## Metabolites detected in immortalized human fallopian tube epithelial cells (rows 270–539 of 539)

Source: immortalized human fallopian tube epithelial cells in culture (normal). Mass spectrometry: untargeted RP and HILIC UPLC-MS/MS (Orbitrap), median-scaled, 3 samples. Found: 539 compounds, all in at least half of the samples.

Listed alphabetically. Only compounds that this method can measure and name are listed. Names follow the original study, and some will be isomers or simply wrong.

compound	detected_in
LPI 18:0	3/3
LPI 18:1	3/3
LPI 18:2 (tentative)	3/3
LPI 20:4 (tentative)	3/3
LPS 16:0 (tentative)	3/3
LPS 18:0 (tentative)	3/3
LPS 18:1	3/3
Lysine	3/3
Malic acid	3/3
Malonic acid	3/3
Mannitol or Sorbitol	3/3
Mannose	3/3
Mannose 6-phosphate	3/3
Mead acid	3/3
Methionine	3/3
Methionine sulfone	3/3
Methionine sulfoxide	3/3
Methyl glucopyranoside	3/3
Methylmalonic acid	3/3
Methylphosphate	3/3
Methylsuccinic acid	3/3
MG 14:0	3/3
MG 16:0	3/3
MG 16:1 (tentative)	3/3
MG 17:0	3/3
MG 17:1 (tentative)	3/3
MG 18:1	3/3
MG 18:2	3/3
MG 20:3	3/3
MG 20:4	3/3
MG 22:6	3/3
MG 22:6 (tentative)	3/3
myo-Inositol	3/3
Myristic acid	3/3
N,N,N-Trimethyl-alanylproline betaine	3/3
N-Acetylalanine	3/3
N-Acetylarginine	3/3
N-Acetylasparagine	3/3
N-Acetylaspartic acid	3/3
N-Acetylaspartylglutamic acid	3/3
N-Acetylcysteine	3/3
N-Acetylglucosamine 1-phosphate	3/3
N-Acetylglucosamine 6-phosphate	3/3
N-Acetylglucosamine or N-Acetylgalactosamine	3/3
N-Acetylglucosaminylasparagine	3/3
N-Acetylglutamic acid	3/3
N-Acetylglutamine	3/3
N-Acetylhistidine	3/3
N-Acetylleucine	3/3
N-Acetylmethionine	3/3
N-Acetylmethionine sulfoxide	3/3
N-Acetylneuraminic acid	3/3
N-Acetylphenylalanine	3/3
N-Acetylputrescine	3/3
N-Acetylserine	3/3
N-Acetyltaurine	3/3
N-Acetylthreonine	3/3
N-Carbamoylaspartic acid	3/3
N-delta-Acetylornithine	3/3
N-Formylmethionine	3/3
N-Formylphenylalanine	3/3
N-Glycolylneuraminic acid	3/3
N-Monomethylarginine	3/3
N-Oleoylserine	3/3
N-Oleoyltaurine	3/3
N-Palmitoyltaurine	3/3
N-Stearoyltaurine	3/3
N1-Acetylspermidine	3/3
N2,N2-Dimethylguanosine	2/3
N6,N6,N6-Trimethyllysine	3/3
N6,N6-Dimethyladenosine	3/3
N6,N6-Dimethyllysine	3/3
N6-Acetyllysine	3/3
N6-Methyladenosine	3/3
N6-Methyllysine	3/3
NAD+	3/3
Nicotinamide	3/3
Nicotinamide riboside	3/3
NMN	3/3
Nonadecanoic acid	3/3
O-Methyltyrosine	3/3
O-Sulfotyrosine	3/3
o-Tyrosine	3/3
Oleic acid or Vaccenic acid	3/3
Oleoyl ethanolamide	3/3
Ophthalmic acid	2/3
Ornithine	3/3
Orotic acid	3/3
Orotidine	3/3
Palmitic acid	3/3
Palmitoleic acid	3/3
Palmitoleoyl ethanolamide (tentative)	2/3
Palmitoyl ethanolamide	3/3
Palmitoylcholine	2/3
Pantetheine	3/3
Pantothenic acid	3/3
PC 14:0/16:0	3/3
PC 14:0/20:4 (tentative)	3/3
PC 16:0/16:0	3/3
PC 16:0/16:1 (tentative)	3/3
PC 16:0/18:0	3/3
PC 16:0/18:1	3/3
PC 16:0/18:2	3/3
PC 16:0/18:3 (tentative)	3/3
PC 16:0/20:3 (tentative)	3/3
PC 16:0/20:4	3/3
PC 16:0/22:6	3/3
PC 16:1/18:2 (tentative)	3/3
PC 16:1_18:1 (tentative)	3/3
PC 18:0/18:1	3/3
PC 18:0/18:2 (tentative)	3/3
PC 18:0/20:4	3/3
PC 18:0/22:6	3/3
PC 18:1/18:2 (tentative)	3/3
PC 18:1/22:6 (tentative)	3/3
PC 18:1_18:1	3/3
PC 18:2/18:2	3/3
PC P-16:0/16:0 (tentative)	3/3
PC P-16:0/16:1 (tentative)	3/3
PC P-16:0/18:1 (tentative)	3/3
PC P-16:0/18:2 (tentative)	3/3
PC P-16:0/20:4 (tentative)	3/3
PE 16:0/18:1	3/3
PE 16:0/18:2	3/3
PE 16:0/20:4 (tentative)	3/3
PE 16:0/22:6 (tentative)	3/3
PE 16:0_16:0 (tentative)	3/3
PE 16:0_18:0 (tentative)	3/3
PE 16:1_16:1 (tentative)	3/3
PE 16:1_18:1 (tentative)	3/3
PE 18:0/18:1	3/3
PE 18:0/20:4	3/3
PE 18:0/22:6 (tentative)	3/3
PE 18:1/18:2 (tentative)	3/3
PE 18:1/20:4 (tentative)	3/3
PE 18:1/22:6 (tentative)	3/3
PE 18:1_18:1	3/3
PE 18:2_18:2 (tentative)	3/3
PE P-16:0/18:1 (tentative)	3/3
PE P-16:0/18:2 (tentative)	3/3
PE P-16:0/20:4 (tentative)	3/3
PE P-18:0/18:1	3/3
PE P-18:0/18:2 (tentative)	3/3
PE P-18:0/20:4 (tentative)	3/3
PE P-18:1/18:1 (tentative)	3/3
PE-Cer 18:1;O2/16:0	3/3
Pentadecanoic acid	3/3
PG 16:0_16:0	2/3
PG 16:0_18:1	3/3
PG 18:0/18:1	3/3
PG 18:0_18:0	3/3
Phe-Ala	3/3
Phe-Gly	3/3
Phenol sulfate	3/3
Phenylacetylglycine	3/3
Phenylalanine	3/3
Phosphate	3/3
Phosphocholine	3/3
Phosphocreatine	3/3
Phosphoenolpyruvic acid	3/3
Phosphoethanolamine	3/3
Phosphopantetheine	3/3
Phytosphingosine	3/3
PI 16:0/18:1 (tentative)	3/3
PI 16:0/20:4 (tentative)	3/3
PI 16:0_16:0 (tentative)	2/3
PI 18:0/18:1 (tentative)	3/3
PI 18:0/18:2	3/3
PI 18:0/20:4	3/3
PI 18:1/20:4 (tentative)	3/3
PI 18:1_18:1	3/3
Pipecolic acid	3/3
Proline	3/3
Prolylglycine	3/3
PS 16:0_18:1	3/3
PS 18:0/20:4	3/3
PS 18:0_18:1	3/3
Pseudouridine	3/3
Pterin	2/3
Putrescine	3/3
Pyridoxal	3/3
Pyridoxal 5'-phosphate	3/3
Pyridoxamine	3/3
Pyridoxamine 5'-phosphate	3/3
Pyridoxine	3/3
Pyroglutamic acid	3/3
Pyroglutamine (tentative)	3/3
Pyruvic acid	3/3
Retinol	3/3
Ribitol	3/3
Riboflavin	3/3
Ribonic acid	3/3
Ribose	3/3
Ribose 1-phosphate	3/3
Ribulonic acid or Xylulonic acid or Lyxonic acid (tentative)	3/3
Ribulose 5-phosphate or Xylulose 5-phosphate	3/3
S-(1,2-Dicarboxyethyl)glutathione	3/3
S-Adenosylhomocysteine	3/3
S-Adenosylmethionine	3/3
Sedoheptulose 7-phosphate	3/3
Serine	3/3
Serotonin	2/3
SM 18:0;O2/14:0 (tentative)	3/3
SM 18:0;O2/16:0 (tentative)	3/3
SM 18:0;O2/22:0 (tentative)	3/3
SM 18:1;O2/14:0 or SM 16:1;O2/16:0 (tentative)	3/3
SM 18:1;O2/18:0	3/3
SM 18:1;O2/18:1 or SM 18:2;O2/18:0	3/3
SM 18:1;O2/22:0 (tentative)	3/3
SM 18:1;O2/22:1 or SM 18:2;O2/22:0 or SM 16:1;O2/24:1 (tentative)	3/3
SM 18:1;O2/23:0 (tentative)	3/3
SM 18:1;O2/24:0	3/3
SM 18:1;O2/24:1 or SM 18:2;O2/24:0 (tentative)	3/3
SM 18:2;O2/16:0 or SM 18:1;O2/16:1 (tentative)	3/3
SM 18:2;O2/23:1 (tentative)	3/3
SM 18:2;O2/24:2 (tentative)	3/3
SM 31:1;O2 (tentative)	3/3
SM 32:2;O2 (tentative)	3/3
SM 33:1;O2 (tentative)	3/3
SM 33:2;O2 (tentative)	3/3
SM 34:1;O2	3/3
SM 35:1;O2	3/3
SM 36:0;O2 (tentative)	3/3
SM 37:1;O2 (tentative)	3/3
SM 38:0;O2 (tentative)	3/3
SM 38:1;O2 (tentative)	3/3
SM 39:1;O2 (tentative)	3/3
SM 39:2;O2 (tentative)	3/3
SM 40:3;O2 (tentative)	3/3
SM 41:2;O2 (tentative)	3/3
SM 42:3;O2 (tentative)	3/3
SM 43:1;O2 (tentative)	3/3
SPB 16:1;O2 (tentative)	3/3
Spermidine	3/3
Spermine	3/3
SPH 17:1;O2	3/3
Sphingadienine	3/3
Sphinganine	3/3
Sphingosine	3/3
Stachydrine	3/3
Stearic acid	3/3
Stearoyl ethanolamide	3/3
Succinic acid	3/3
Succinylcarnitine	3/3
Taurine	3/3
Thiamine	3/3
Thioproline	3/3
Threonic acid	3/3
Threonine	3/3
Threonylphenylalanine	3/3
Thymidine	3/3
Tiglylcarnitine	3/3
Trigonelline	3/3
Tryptophan	3/3
Tryptophylglycine	3/3
Tyrosine	3/3
Tyrosylglycine	3/3
UDP	3/3
UDP-galactose	3/3
UDP-glucose	3/3
UDP-glucuronic acid	3/3
UDP-N-acetylglucosamine or UDP-N-acetylgalactosamine	3/3
UMP	3/3
Uracil	3/3
Uric acid	3/3
Uridine	3/3
UTP	3/3
Valine	3/3
Valylglutamine	3/3
Valylglycine	3/3